# ycsD, Uncharacterized protein YcsD, Bacillus subtilis [P42961]

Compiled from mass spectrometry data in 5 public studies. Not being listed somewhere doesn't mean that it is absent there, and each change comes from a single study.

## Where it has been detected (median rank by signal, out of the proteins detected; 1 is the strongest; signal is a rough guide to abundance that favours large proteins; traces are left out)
- pellicle biofilm | no. 1000 of 2500 (1 study)
- cultured cells | no. 1300 of 2000 (2 studies, 1000 to 1500)

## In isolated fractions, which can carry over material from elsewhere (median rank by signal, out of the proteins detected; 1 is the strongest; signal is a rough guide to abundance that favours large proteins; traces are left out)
- cultured cells, cytosol | no. 300 of 1100 (1 study)

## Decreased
- Bacillus subtilis PY79 wild-type cells; 3% ethanol (60 min) vs untreated: quantified only in WT untreated (n=3)
- Bacillus subtilis PY79 cells with stop codons in rsbRA and rsbS and deletion of other stressosome components; 3% ethanol (60 min) vs untreated, in rsbRA/rsbS stop-codon strain: quantified only in Stop untreated (n=3)